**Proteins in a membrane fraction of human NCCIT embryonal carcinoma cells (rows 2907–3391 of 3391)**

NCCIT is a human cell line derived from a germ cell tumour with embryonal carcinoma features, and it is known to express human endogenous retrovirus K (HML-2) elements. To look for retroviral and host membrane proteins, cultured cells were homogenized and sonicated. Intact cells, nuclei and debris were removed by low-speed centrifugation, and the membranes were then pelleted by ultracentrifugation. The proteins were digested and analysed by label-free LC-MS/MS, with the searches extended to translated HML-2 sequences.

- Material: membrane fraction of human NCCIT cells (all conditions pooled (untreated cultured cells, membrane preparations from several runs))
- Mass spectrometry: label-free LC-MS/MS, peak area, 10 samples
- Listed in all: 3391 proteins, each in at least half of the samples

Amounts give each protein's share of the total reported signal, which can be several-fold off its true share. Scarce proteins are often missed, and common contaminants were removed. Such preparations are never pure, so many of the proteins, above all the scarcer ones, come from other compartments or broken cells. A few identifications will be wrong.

| gene | share (ppm) | found in | usual location |
| --- | --- | --- | --- |
| SLC1A3 | 13 | 8/10 | cell membrane |
| MID1 | 13 | 7/10 | cytoplasm and cytoskeleton |
| NT5DC1 | 13 | 5/10 |  |
| LTA4H | 13 | 6/10 | cytoplasm |
| ABCB10 | 13 | 7/10 | mitochondrion |
| CDK5RAP1 | 13 | 7/10 | mitochondrion |
| METTL13 | 13 | 5/10 | cytoplasm and nucleus |
| LLGL2 | 13 | 6/10 | cytoplasm |
| RBM10 | 13 | 5/10 | nucleus |
| SLC12A9 | 13 | 6/10 | cell membrane and lysosome |
| KIN | 13 | 5/10 | nucleus and cytoplasm |
| B4GALT5 | 13 | 6/10 | Golgi |
| ACAD8 | 13 | 5/10 | mitochondrion |
| MYO5B | 12 | 7/10 | cytoplasm |
| MCL1 | 12 | 6/10 | membrane and cytoplasm |
| TIMM17A | 12 | 5/10 | mitochondrion |
| SMAD4 | 12 | 6/10 | cytoplasm and nucleus |
| RNPEP | 12 | 5/10 | secreted |
| SPECC1 | 12 | 8/10 | nucleus and membrane |
| FUCA2 | 12 | 5/10 | secreted |
| MARK3 | 12 | 6/10 | cell membrane and cell projection |
| CHAF1A | 12 | 6/10 | nucleus |
| LARP4B | 12 | 5/10 | cytoplasm and cytosol |
| ABCB8 | 12 | 7/10 | mitochondrion |
| SLC4A2 | 12 | 7/10 | apical cell membrane and basolateral cell membrane |
| CUL5 | 12 | 6/10 | nucleus |
| BOP1 | 12 | 5/10 | nucleus and nucleolus |
| ECSIT | 12 | 5/10 | cytoplasm and nucleus |
| BPHL | 12 | 5/10 | mitochondrion |
| TIMM29 | 12 | 5/10 | mitochondrion |
| MACROD1 | 12 | 6/10 | nucleus |
| CMC2 | 12 | 5/10 | mitochondrion |
| ALG2 | 12 | 5/10 | endoplasmic reticulum |
| TMEM192 | 12 | 6/10 | lysosome and late endosome |
| GSK3A | 12 | 6/10 |  |
| DHX38 | 12 | 5/10 | nucleus |
| SELENOS | 12 | 6/10 | endoplasmic reticulum and cytoplasm |
| SPAG9 | 12 | 5/10 | cytoplasm and perinuclear region |
| TMEM245 | 12 | 7/10 | membrane |
| JARID2 | 12 | 8/10 | nucleus |
| LIMS1 | 12 | 5/10 | cell junction and focal adhesion |
| CBX1 | 12 | 5/10 | nucleus |
| ZMYM3 | 12 | 6/10 | nucleus |
| POLR1C | 12 | 5/10 | nucleus and nucleolus |
| KIFC1 | 12 | 6/10 | nucleus and cytoplasm |
| EMC6 | 12 | 5/10 | endoplasmic reticulum |
| MAN1C1 | 12 | 5/10 | Golgi |
| ZDHHC5 | 12 | 7/10 | cell membrane and synapse |
| PDSS2 | 12 | 6/10 | mitochondrion |
| CEMIP2 | 12 | 6/10 | cell membrane |
| SRGAP1 | 12 | 6/10 |  |
| FANCD2 | 12 | 6/10 | nucleus |
| DHX37 | 12 | 5/10 | nucleus and nucleolus |
| CRKL | 12 | 5/10 |  |
| POU2F1 | 12 | 5/10 | nucleus |
| PTDSS1 | 11 | 6/10 | endoplasmic reticulum |
| BPNT1 | 11 | 5/10 |  |
| EXOC7 | 11 | 7/10 | cytoplasm and cytosol |
| TMEM181 | 11 | 5/10 | membrane |
| COMMD9 | 11 | 7/10 | nucleus and cytoplasmic vesicle |
| LMF2 | 11 | 6/10 | endoplasmic reticulum |
| MARCHF5 | 11 | 6/10 | mitochondrion and endoplasmic reticulum |
| SCYL1 | 11 | 6/10 | cytoplasm and cytoskeleton |
| TRRAP | 11 | 6/10 | nucleus |
| PLK1 | 11 | 6/10 | nucleus and chromosome |
| EXOSC10 | 11 | 5/10 | cytoplasm and nucleus |
| CLTB | 11 | 6/10 | cytoplasmic vesicle membrane and membrane |
| WAPL | 11 | 5/10 | nucleus and chromosome |
| CAMLG | 11 | 7/10 | endoplasmic reticulum |
| YY1 | 11 | 8/10 | nucleus |
| NUCB2 | 11 | 6/10 | Golgi and membrane |
| RNF114 | 11 | 6/10 | cytoplasm and nucleus |
| FKBP14 | 11 | 6/10 | endoplasmic reticulum |
| POLB | 11 | 6/10 | nucleus and cytoplasm |
| VPS16 | 11 | 6/10 | late endosome membrane and lysosome |
| SLC12A2 | 11 | 7/10 | basolateral cell membrane |
| NDC80 | 11 | 5/10 | nucleus and chromosome |
| AP5S1 | 11 | 5/10 | cytoplasm and cytosol |
| CGGBP1 | 11 | 5/10 | nucleus |
| STAT2 | 11 | 7/10 | cytoplasm and nucleus |
| SEMA4C | 11 | 6/10 | postsynaptic density membrane and cytoplasmic vesicle |
| SETD3 | 11 | 5/10 | cytoplasm and nucleus |
| SLC39A6 | 11 | 5/10 | cell membrane and cell projection |
| ZDHHC3 | 11 | 6/10 | Golgi |
| ETFDH | 11 | 7/10 | mitochondrion |
| UQCC6 | 11 | 5/10 | mitochondrion |
| SCFD2 | 11 | 6/10 |  |
| CPSF1 | 11 | 5/10 | nucleus and nucleoplasm |
| PAPOLG | 11 | 5/10 | nucleus |
| ENDOG | 11 | 5/10 | mitochondrion |
| GRAMD1A | 11 | 6/10 | endoplasmic reticulum and cell membrane |
| MYO19 | 11 | 6/10 | mitochondrion and cytoplasm |
| MTFR1L | 11 | 6/10 | mitochondrion |
| SNX8 | 11 | 5/10 | early endosome membrane |
| MT-ND1 | 11 | 5/10 | mitochondrion |
| CAPN5 | 11 | 6/10 |  |
| TRIM4 | 11 | 5/10 | cytoplasm |
| INCENP | 11 | 6/10 | nucleus and chromosome |
| OCRL | 11 | 6/10 | cytoplasmic vesicle and phagosome membrane |
| CHCHD6 | 11 | 5/10 | mitochondrion |
| PEDS1 | 11 | 6/10 | endoplasmic reticulum |
| VPS18 | 11 | 6/10 | late endosome membrane and lysosome |
| TTI2 | 11 | 5/10 |  |
| CDC20 | 11 | 5/10 | cytoplasm and cytoskeleton |
| PARS2 | 11 | 6/10 | mitochondrion |
| CTDSPL2 | 10 | 6/10 |  |
| PXDN | 10 | 5/10 | secreted and extracellular space |
| RNF213 | 10 | 6/10 | cytoplasm and cytosol |
| SQLE | 10 | 5/10 | microsome membrane and endoplasmic reticulum |
| PTPRS | 10 | 7/10 | cell membrane and cell projection |
| NBAS | 10 | 6/10 | cytoplasm and endoplasmic reticulum |
| OGT | 10 | 5/10 | nucleus and cytoplasm |
| GRB2 | 10 | 7/10 | nucleus and cytoplasm |
| CMSS1 | 10 | 5/10 |  |
| IDH3G | 10 | 5/10 | mitochondrion |
| HACD2 | 10 | 8/10 | endoplasmic reticulum |
| MARS2 | 10 | 6/10 | mitochondrion |
| WASHC5 | 10 | 5/10 | cytoplasm and cytosol |
| POMGNT1 | 10 | 7/10 | Golgi |
| USP3 | 10 | 5/10 | nucleus and cytoplasm |
| POP1 | 10 | 5/10 | nucleus and nucleolus |
| NLE1 | 10 | 5/10 | nucleus and nucleolus |
| FAM241B | 10 | 5/10 | membrane |
| PFDN6 | 10 | 6/10 |  |
| FAM120A | 10 | 6/10 | cytoplasm and cell membrane |
| HSDL1 | 10 | 8/10 | mitochondrion |
| TRIM25 | 9.9 | 5/10 | cytoplasm and stress granule |
| ATXN2 | 9.9 | 6/10 | cytoplasm |
| NMD3 | 9.9 | 5/10 | cytoplasm and nucleus |
| GSK3B | 9.9 | 5/10 | cytoplasm and nucleus |
| ANO10 | 9.9 | 5/10 | cell membrane |
| COQ5 | 9.9 | 5/10 | mitochondrion |
| FAM20B | 9.9 | 5/10 | Golgi |
| MAN1A2 | 9.8 | 5/10 | Golgi |
| SPOUT1 | 9.8 | 6/10 | cytoplasm and cytoskeleton |
| STUB1 | 9.8 | 5/10 | cytoplasm and nucleus |
| WDR74 | 9.8 | 5/10 | nucleus and nucleolus |
| PAXBP1 | 9.8 | 5/10 | nucleus |
| UBAC2 | 9.7 | 5/10 | endoplasmic reticulum |
| IGSF8 | 9.7 | 6/10 | cell membrane |
| GOLGB1 | 9.7 | 7/10 | Golgi |
| TMEM131 | 9.6 | 6/10 | membrane |
| CADM1 | 9.6 | 5/10 | cell membrane and synapse |
| ITGAV | 9.6 | 5/10 | cell membrane and cell junction |
| GALNS | 9.6 | 5/10 | lysosome |
| RAB29 | 9.6 | 5/10 | cell membrane and cytoplasm |
| SLC44A2 | 9.6 | 5/10 | cell membrane and mitochondrion |
| PWP1 | 9.5 | 5/10 | nucleus and nucleolus |
| METTL16 | 9.5 | 5/10 | nucleus and cytoplasm |
| RTN4IP1 | 9.5 | 5/10 | mitochondrion |
| ZNF462 | 9.5 | 6/10 | nucleus |
| PRXL2B | 9.4 | 6/10 | cytoplasm and cytosol |
| GLE1 | 9.3 | 5/10 | nucleus and cytoplasm |
| WNK1 | 9.3 | 6/10 | cytoplasm and nucleus |
| TMA16 | 9.3 | 5/10 | nucleus |
| RBM34 | 9.3 | 5/10 | nucleus and nucleolus |
| BEND3 | 9.3 | 5/10 | nucleus and nucleolus |
| RTKN | 9.3 | 6/10 |  |
| RPP30 | 9.3 | 6/10 | nucleus and nucleolus |
| UGDH | 9.2 | 5/10 |  |
| MIA2 | 9.2 | 7/10 | endoplasmic reticulum |
| RPL37 | 9.2 | 6/10 | cytoplasm |
| HINT2 | 9.1 | 5/10 | mitochondrion |
| TTYH3 | 9.1 | 6/10 | cell membrane |
| PSMB7 | 9.1 | 5/10 | cytoplasm and nucleus |
| LRIG1 | 9.1 | 5/10 | cell membrane |
| CNOT11 | 9 | 5/10 | cytoplasm and nucleus |
| PPP1R21 | 9 | 6/10 | early endosome |
| FASTKD1 | 9 | 7/10 | mitochondrion |
| KIF22 | 9 | 5/10 | nucleus and cytoplasm |
| MAP2K4 | 9 | 5/10 | cytoplasm and nucleus |
| PDPR | 9 | 5/10 | mitochondrion |
| MRPL35 | 9 | 5/10 | mitochondrion |
| LIN28B | 9 | 6/10 | nucleus and nucleolus |
| ERVK-25 | 8.8 | 6/10 | virion and cell membrane |
| MYO18A | 8.8 | 6/10 | Golgi and cytoplasm |
| BCAP29 | 8.8 | 5/10 | endoplasmic reticulum |
| DIAPH3 | 8.8 | 6/10 | cytoplasm and nucleus |
| ITGA2 | 8.8 | 6/10 | membrane |
| ZNF622 | 8.7 | 6/10 | cytoplasm and nucleus |
| SRPK2 | 8.7 | 6/10 | cytoplasm and nucleus |
| ALDH1L2 | 8.7 | 6/10 | mitochondrion |
| COX7B | 8.7 | 6/10 | mitochondrion |
| ITM2B | 8.7 | 5/10 | Golgi and cell membrane |
| GULP1 | 8.6 | 6/10 | cytoplasm |
| GUF1 | 8.6 | 5/10 | mitochondrion |
| MVB12A | 8.6 | 6/10 | cytoplasm and nucleus |
| GALNT14 | 8.5 | 6/10 | Golgi |
| ACSS3 | 8.5 | 5/10 | mitochondrion |
| DTNB | 8.5 | 7/10 | cytoplasm and postsynaptic density |
| GCC2 | 8.4 | 5/10 | cytoplasm and Golgi |
| UTRN | 8.4 | 6/10 | postsynaptic cell membrane and cytoplasm |
| DCTN4 | 8.4 | 6/10 | cytoplasm and cytoskeleton |
| ANTXR1 | 8.4 | 5/10 | cell membrane and cell projection |
| AK1 | 8.3 | 5/10 | cytoplasm |
| ISCA1 | 8.3 | 5/10 | mitochondrion |
| PSME1 | 8.3 | 5/10 |  |
| VPS37B | 8.3 | 6/10 | late endosome membrane |
| PIN1 | 8.3 | 7/10 | nucleus and cytoplasm |
| WDR77 | 8.3 | 7/10 | nucleus and cytoplasm |
| LDAH | 8.2 | 6/10 | lipid droplet and endoplasmic reticulum |
| RETREG3 | 8.2 | 7/10 | endoplasmic reticulum |
| POLR1G | 8.1 | 5/10 | nucleus and nucleolus |
| CDKAL1 | 8.1 | 5/10 | endoplasmic reticulum |
| HPRT1 | 8 | 7/10 | cytoplasm |
| RNF167 | 8 | 7/10 | lysosome and endosome membrane |
| ATRN | 8 | 6/10 | cell membrane and secreted |
| USP33 | 8 | 7/10 | cytoplasm and perinuclear region |
| KNOP1 | 8 | 7/10 | nucleus and nucleolus |
| LDLR | 7.9 | 5/10 | cell membrane and membrane |
| SYN3 | 7.9 | 5/10 | cytoplasmic vesicle and secretory vesicle |
| DIPK2A | 7.9 | 5/10 | cytoplasmic vesicle and copi-coated vesicle |
| GPM6B | 7.8 | 5/10 | cell membrane |
| HIP1R | 7.8 | 8/10 | cytoplasm and perinuclear region |
| NANS | 7.8 | 5/10 |  |
| SH3BP1 | 7.8 | 7/10 | cell projection and cell junction |
| ARMC9 | 7.8 | 5/10 | cytoplasm and cytoskeleton |
| RNMT | 7.8 | 5/10 | nucleus |
| EXD2 | 7.8 | 6/10 | mitochondrion and nucleus |
| STAM2 | 7.8 | 6/10 | cytoplasm and early endosome membrane |
| RPS19BP1 | 7.7 | 5/10 | nucleus and nucleolus |
| ABCC4 | 7.7 | 6/10 | basolateral cell membrane and apical cell membrane |
| ABHD17B | 7.7 | 5/10 | cell membrane and recycling endosome membrane |
| GPAT4 | 7.7 | 6/10 | endoplasmic reticulum |
| UBA5 | 7.7 | 5/10 | cytoplasm and nucleus |
| EEA1 | 7.6 | 6/10 | cytoplasm and early endosome membrane |
| COA1 | 7.6 | 7/10 | mitochondrion |
| PRKCI | 7.6 | 5/10 | cytoplasm and membrane |
| NF2 | 7.6 | 5/10 | cell projection and filopodium membrane |
| CLCN3 | 7.6 | 6/10 | early endosome membrane and late endosome membrane |
| CARD19 | 7.5 | 5/10 | nucleus and endoplasmic reticulum |
| URB2 | 7.5 | 6/10 | nucleus and nucleolus |
| ITCH | 7.5 | 6/10 | cell membrane and cytoplasm |
| LSM14A | 7.4 | 6/10 | cytoplasm and p-body |
| PSMG1 | 7.4 | 6/10 | cytoplasm and endoplasmic reticulum |
| CHMP1A | 7.4 | 6/10 | cytoplasm and endosome membrane |
| CCNYL1 | 7.4 | 6/10 | cell membrane |
| CUX1 | 7.4 | 6/10 | Golgi |
| TRA2A | 7.4 | 6/10 | nucleus |
| PCCB | 7.4 | 6/10 | mitochondrion |
| CCDC137 | 7.4 | 5/10 | chromosome |
| CERS6 | 7.3 | 5/10 | endoplasmic reticulum |
| ACBD5 | 7.3 | 5/10 | peroxisome |
| SLC38A10 | 7.3 | 7/10 | membrane |
| UBE2J2 | 7.3 | 6/10 | endoplasmic reticulum |
| ADAM17 | 7.3 | 6/10 | cell membrane |
| RELL1 | 7.3 | 5/10 | cell membrane |
| GGA2 | 7.2 | 6/10 | Golgi and endosome membrane |
| CHD8 | 7.2 | 6/10 | nucleus |
| ASCC2 | 7.2 | 5/10 | nucleus |
| SLC6A6 | 7.2 | 5/10 | cell membrane |
| CLSTN1 | 7.2 | 5/10 | postsynaptic cell membrane and endoplasmic reticulum |
| VPS35L | 7.2 | 5/10 | membrane and endosome |
| RAD23B | 7.2 | 5/10 | nucleus and cytoplasm |
| CRELD1 | 7.1 | 6/10 | membrane |
| ABHD16A | 7.1 | 6/10 | membrane |
| DRAP1 | 7.1 | 6/10 | nucleus |
| ADAM9 | 7.1 | 6/10 | cell membrane and secreted |
| TARBP2 | 7.1 | 5/10 | cytoplasm and perinuclear region |
| CAMK2G | 7.1 | 5/10 | sarcoplasmic reticulum membrane |
| POFUT2 | 7 | 5/10 | endoplasmic reticulum and Golgi |
| ARID2 | 7 | 5/10 | nucleus |
| PTPRA | 7 | 7/10 | cell membrane and cell junction |
| TSNAX | 7 | 5/10 | cytoplasm and perinuclear region |
| NCAPD3 | 7 | 5/10 | nucleus |
| YEATS4 | 7 | 5/10 | nucleus |
| DIAPH2 | 6.9 | 7/10 | cytoplasm and cytosol |
| CIP2A | 6.9 | 6/10 | cytoplasm and chromosome |
| MGAT2 | 6.9 | 6/10 | Golgi |
| SNAPIN | 6.9 | 5/10 | membrane and cytoplasm |
| MRPL34 | 6.9 | 5/10 | mitochondrion |
| TVP23B | 6.9 | 6/10 | membrane |
| KIF1C | 6.9 | 5/10 | cytoplasm and cytoskeleton |
| ACAD10 | 6.9 | 5/10 |  |
| SCML2 | 6.8 | 5/10 | nucleus |
| TAOK3 | 6.8 | 6/10 | cytoplasm and cell membrane |
| VPS33A | 6.8 | 5/10 | cytoplasmic vesicle and late endosome membrane |
| PEF1 | 6.8 | 5/10 | cytoplasm and endoplasmic reticulum |
| GRB10 | 6.8 | 5/10 | cytoplasm |
| PLXNA1 | 6.8 | 6/10 | cell membrane |
| LRCH3 | 6.8 | 6/10 | cytoplasm |
| SNX18 | 6.8 | 5/10 | endomembrane system and endosome membrane |
| LPCAT4 | 6.8 | 6/10 | endoplasmic reticulum |
| SLC25A33 | 6.8 | 5/10 | mitochondrion |
| MED24 | 6.7 | 6/10 | nucleus |
| ELMO2 | 6.7 | 6/10 | cytoplasm and cytosol |
| ANAPC1 | 6.7 | 5/10 |  |
| MAZ | 6.7 | 5/10 | nucleus |
| MYO9B | 6.7 | 6/10 | cytoplasm and cell cortex |
| TMEM115 | 6.7 | 5/10 | Golgi |
| NT5C3A | 6.6 | 6/10 | cytoplasm and endoplasmic reticulum |
| PI4KA | 6.6 | 6/10 | cytoplasm and cell membrane |
| IWS1 | 6.6 | 5/10 | nucleus |
| PTCD1 | 6.6 | 5/10 | mitochondrion |
| SLC20A2 | 6.6 | 5/10 | cell membrane and apical cell membrane |
| NCAPG2 | 6.6 | 6/10 | nucleus |
| PEX16 | 6.5 | 5/10 | peroxisome |
| TMEM223 | 6.5 | 5/10 | mitochondrion |
| PTPRK | 6.5 | 6/10 | cell junction and adherens junction |
| LAMTOR4 | 6.5 | 5/10 | lysosome |
| MPRIP | 6.5 | 6/10 | cytoplasm and cytoskeleton |
| VEZT | 6.5 | 7/10 | cell membrane and cell projection |
| MAP7D1 | 6.5 | 5/10 | cytoplasm and cytoskeleton |
| MPHOSPH8 | 6.4 | 5/10 | nucleus and chromosome |
| PRSS8 | 6.4 | 5/10 | cell membrane and secreted |
| DHX33 | 6.4 | 6/10 | nucleus and nucleolus |
| PDCD5 | 6.3 | 5/10 |  |
| COL18A1 | 6.3 | 5/10 | secreted and extracellular space |
| ZNF483 | 6.3 | 5/10 | nucleus |
| ARFRP1 | 6.3 | 6/10 | Golgi |
| YAF2 | 6.3 | 5/10 | nucleus |
| PIGU | 6.2 | 5/10 | endoplasmic reticulum |
| CCNK | 6.2 | 5/10 | nucleus |
| WASL | 6.2 | 5/10 | cytoplasm and cytoskeleton |
| NDUFV3 | 6.2 | 5/10 | mitochondrion |
| MCUR1 | 6.1 | 6/10 | mitochondrion |
| XAB2 | 6.1 | 5/10 | nucleus |
| CHPF | 6.1 | 6/10 | Golgi and cytoplasm |
| NDUFAF1 | 6.1 | 5/10 | mitochondrion |
| LETMD1 | 6.1 | 5/10 | mitochondrion and nucleus |
| MTARC1 | 6.1 | 5/10 | mitochondrion and membrane |
| TTC17 | 6.1 | 6/10 | cytoplasm and cell membrane |
| ATM | 6 | 8/10 | nucleus and cytoplasmic vesicle |
| APRT | 6 | 7/10 | cytoplasm |
| GABARAPL2 | 6 | 5/10 | cytoplasmic vesicle and autophagosome |
| MGMT | 5.9 | 5/10 | nucleus |
| ITGA5 | 5.9 | 6/10 | cell membrane and cell junction |
| POLR2L | 5.9 | 5/10 | nucleus and nucleolus |
| UTP25 | 5.9 | 6/10 | nucleus and nucleolus |
| ROBO1 | 5.9 | 5/10 | cell membrane and cell projection |
| HMGCS1 | 5.8 | 5/10 | cytoplasm |
| GLT8D1 | 5.8 | 5/10 | membrane |
| HSCB | 5.8 | 5/10 | cytoplasm and mitochondrion |
| AKAP12 | 5.8 | 5/10 | cytoplasm and cell cortex |
| TTI1 | 5.8 | 5/10 | cytoplasm |
| DECR2 | 5.7 | 5/10 | peroxisome |
| TRNT1 | 5.7 | 5/10 | mitochondrion and cytoplasm |
| PDP1 | 5.7 | 5/10 | mitochondrion |
| ACSF3 | 5.7 | 5/10 | mitochondrion |
| PIK3R4 | 5.6 | 6/10 | late endosome and cytoplasmic vesicle |
| FKBP15 | 5.6 | 5/10 | cytoplasm and cell projection |
| POGLUT2 | 5.6 | 6/10 | endoplasmic reticulum |
| VIRMA | 5.6 | 6/10 | nucleus and nucleoplasm |
| BCAM | 5.6 | 5/10 | cell membrane |
| ZNF22 | 5.5 | 5/10 | nucleus |
| SCAP | 5.5 | 5/10 | endoplasmic reticulum and Golgi |
| CAPN6 | 5.5 | 5/10 | cytoplasm and perinuclear region |
| PTPN23 | 5.5 | 5/10 | nucleus and cytoplasm |
| CENPV | 5.5 | 5/10 | chromosome and centromere |
| OSBPL9 | 5.4 | 5/10 | late endosome membrane and Golgi |
| RRP8 | 5.4 | 5/10 | nucleus and nucleolus |
| GSTZ1 | 5.4 | 6/10 | cytoplasm |
| STIM2 | 5.3 | 5/10 | endoplasmic reticulum |
| SNTB2 | 5.3 | 5/10 | membrane and cytoplasmic vesicle |
| ACOX3 | 5.3 | 6/10 | peroxisome |
| NUP42 | 5.3 | 6/10 | nucleus and nuclear pore complex |
| VPS51 | 5.2 | 6/10 | Golgi and recycling endosome |
| ITGB5 | 5.1 | 5/10 | cell membrane |
| RBBP6 | 5.1 | 5/10 | nucleus and nucleolus |
| ST7 | 5.1 | 5/10 | membrane |
| PANX1 | 5.1 | 6/10 | cell membrane and endoplasmic reticulum |
| PBX1 | 5 | 5/10 | nucleus |
| WWP2 | 5 | 5/10 | nucleus |
| ATP13A2 | 4.9 | 5/10 | lysosome and late endosome membrane |
| ARHGEF1 | 4.9 | 6/10 | cytoplasm and membrane |
| SLC29A1 | 4.9 | 6/10 | basolateral cell membrane and apical cell membrane |
| ECT2 | 4.8 | 5/10 | nucleus and cytoplasm |
| GPC3 | 4.8 | 5/10 | cell membrane |
| TSPAN14 | 4.8 | 5/10 | cell membrane |
| MBLAC2 | 4.8 | 5/10 | endoplasmic reticulum and cell membrane |
| ZNF281 | 4.7 | 5/10 | nucleus |
| DCTN5 | 4.7 | 5/10 | cytoplasm and cytoskeleton |
| SH3BGRL | 4.7 | 5/10 | cytoplasm and cytosol |
| ERC1 | 4.6 | 6/10 | cytoplasm and cytoskeleton |
| FAM3A | 4.6 | 5/10 | secreted |
| MMP14 | 4.5 | 5/10 | cell membrane and melanosome |
| ANK3 | 4.5 | 6/10 | cytoplasm and cytoskeleton |
| DBNL | 4.5 | 6/10 | cytoplasm and cytoskeleton |
| PTPN6 | 4.5 | 5/10 | cytoplasm and nucleus |
| CLCN5 | 4.5 | 5/10 | Golgi and endosome membrane |
| POLR1E | 4.4 | 5/10 | nucleus and nucleolus |
| TRIO | 4.4 | 6/10 | cytoplasm and cell projection |
| MGAT4B | 4.4 | 5/10 | Golgi |
| CHMP2A | 4.4 | 5/10 | late endosome membrane and nucleus |
| TTN | 4.4 | 5/10 | cytoplasm and nucleus |
| MECP2 | 4.4 | 6/10 | nucleus |
| PRDM14 | 4.3 | 6/10 | nucleus |
| SORL1 | 4.3 | 5/10 | Golgi and endosome membrane |
| MED23 | 4.3 | 5/10 | nucleus |
| ZNF787 | 4.3 | 5/10 | nucleus |
| SNX24 | 4.3 | 6/10 | cytoplasmic vesicle membrane |
| COIL | 4.3 | 5/10 | nucleus and cajal body |
| NHSL1 | 4.2 | 6/10 |  |
| EHBP1 | 4.2 | 5/10 | cytoplasm and membrane |
| NAA40 | 4.1 | 5/10 | cytoplasm and nucleus |
| ANKLE2 | 4.1 | 6/10 | endoplasmic reticulum |
| CDC42BPA | 4.1 | 5/10 | cytoplasm and cell projection |
| EXOC8 | 4 | 7/10 | cytoplasm and perinuclear region |
| NFXL1 | 4 | 6/10 | membrane |
| CKAP2 | 4 | 5/10 | cytoplasm and cytoskeleton |
| GOLGA5 | 4 | 6/10 | Golgi |
| YBEY | 4 | 5/10 | nucleus |
| YLPM1 | 4 | 5/10 | nucleus |
| MCEE | 4 | 5/10 | mitochondrion |
| DMD | 3.9 | 5/10 | cell membrane and sarcolemma |
| CNST | 3.9 | 5/10 | cell membrane and Golgi |
| RPUSD4 | 3.9 | 5/10 | mitochondrion and nucleus |
| CTDSPL | 3.9 | 5/10 | nucleus |
| ACAP2 | 3.9 | 5/10 | cell membrane and endosome membrane |
| MPC1 | 3.8 | 6/10 | mitochondrion |
| STRN | 3.8 | 5/10 | cytoplasm and membrane |
| AFG2B | 3.8 | 5/10 | cytoplasm and cytoskeleton |
| GTF2E2 | 3.8 | 5/10 | nucleus |
| PTPMT1 | 3.8 | 5/10 | mitochondrion |
| ZNF532 | 3.7 | 6/10 | nucleus |
| TMEM177 | 3.7 | 5/10 | mitochondrion |
| MYO1D | 3.7 | 5/10 | cytoplasm and perikaryon |
| CLCN6 | 3.6 | 6/10 | late endosome membrane |
| B3GNT2 | 3.6 | 6/10 | Golgi |
| OTUD6B | 3.6 | 5/10 |  |
| TOR1A | 3.4 | 5/10 | endoplasmic reticulum and nucleus |
| ENPP4 | 3.3 | 6/10 | cell membrane |
| FUT8 | 3.3 | 5/10 | Golgi |
| MACO1 | 3.3 | 5/10 | nucleus and cell projection |
| ECHDC1 | 3.3 | 5/10 | cytoplasm and cytosol |
| EXOC6B | 3.2 | 6/10 |  |
| MANBAL | 3.2 | 5/10 | membrane |
| CTAGE15 | 3.2 | 6/10 | membrane |
| SLC27A3 | 3.2 | 5/10 | mitochondrion |
| MPDZ | 3.1 | 5/10 | cell membrane and apical cell membrane |
| MYO10 | 3.1 | 6/10 | cytoplasm and cytosol |
| SDR39U1 | 3 | 5/10 |  |
| PSEN2 | 3 | 5/10 | endoplasmic reticulum and Golgi |
| WFS1 | 3 | 5/10 | endoplasmic reticulum and cytoplasmic vesicle |
| MLH1 | 3 | 6/10 | nucleus and chromosome |
| GGA1 | 3 | 6/10 | Golgi and endosome membrane |
| BCR | 3 | 5/10 | postsynaptic density and cell projection |
| CTTNBP2NL | 3 | 5/10 | cell projection and lamellipodium |
| SLC25A16 | 2.9 | 5/10 | mitochondrion |
| ZNF217 | 2.9 | 6/10 | nucleus |
| VPS53 | 2.9 | 5/10 | Golgi and endosome membrane |
| WDR11 | 2.9 | 5/10 | cytoplasm and cytoskeleton |
| ZNF451 | 2.9 | 5/10 | nucleus and pml body |
| RAI14 | 2.9 | 5/10 | cytoplasm and cytoskeleton |
| NF1 | 2.8 | 6/10 | nucleus and nucleolus |
| TAF6 | 2.8 | 5/10 | nucleus |
| WASHC2A | 2.8 | 5/10 | early endosome membrane and cell membrane |
| CERS4 | 2.8 | 5/10 | endoplasmic reticulum |
| VPS11 | 2.8 | 6/10 | endosome and late endosome membrane |
| CLGN | 2.8 | 5/10 | endoplasmic reticulum |
| GDE1 | 2.7 | 5/10 | cell membrane and cytoplasmic vesicle membrane |
| UBE2S | 2.7 | 5/10 |  |
| GAP43 | 2.7 | 5/10 | cell membrane and cell projection |
| RREB1 | 2.7 | 5/10 | nucleus |
| CLCN7 | 2.7 | 5/10 | lysosome |
| MZT2B | 2.7 | 5/10 | cytoplasm and cytoskeleton |
| BAZ1A | 2.5 | 5/10 | nucleus |
| TRAPPC5 | 2.5 | 5/10 | Golgi and endoplasmic reticulum |
| BCL2L1 | 2.5 | 5/10 | mitochondrion and cytoplasmic vesicle |
| FBXL18 | 2.5 | 5/10 |  |
| GTF2H1 | 2.5 | 5/10 | nucleus |
| COPS8 | 2.5 | 6/10 | cytoplasm and nucleus |
| MAP4K3 | 2.5 | 5/10 |  |
| LRCH4 | 2.4 | 5/10 | cell membrane |
| PIK3R2 | 2.4 | 5/10 |  |
| MCAM | 2.3 | 5/10 | membrane |
| TOP3A | 2.3 | 5/10 | mitochondrion |
| B4GALT7 | 2.1 | 5/10 | Golgi |
| CLIC5 | 2.1 | 5/10 | cytoplasm and cytoskeleton |
| STRN4 | 2.1 | 6/10 | cytoplasm |
| CIT | 2.1 | 6/10 | cytoplasm |
| CIAO1 | 2 | 5/10 | cytoplasm |
| ALG13 | 1.6 | 5/10 | endoplasmic reticulum |
| CDC123 | 1.5 | 5/10 | cytoplasm |
| ZSCAN10 | 1.4 | 6/10 | nucleus |
| TRMT1 | 1.4 | 5/10 | mitochondrion and nucleus |
| RPTOR | 1.3 | 5/10 | lysosome and cytoplasm |
| PODXL2 | 1.2 | 5/10 | membrane |
| FRAS1 | 1.2 | 5/10 | cell membrane |
| QSOX1 | 1.2 | 5/10 | Golgi and secreted |
| TPRKB | 1.1 | 5/10 | cytoplasm and cytosol |
| JAG1 | 0.72 | 5/10 | membrane and cell membrane |
| USP19 | 0.72 | 5/10 | endoplasmic reticulum |
| REPIN1 | 0.46 | 5/10 | nucleus and cytoplasm |
| RAD50 | 0.32 | 5/10 | nucleus and chromosome |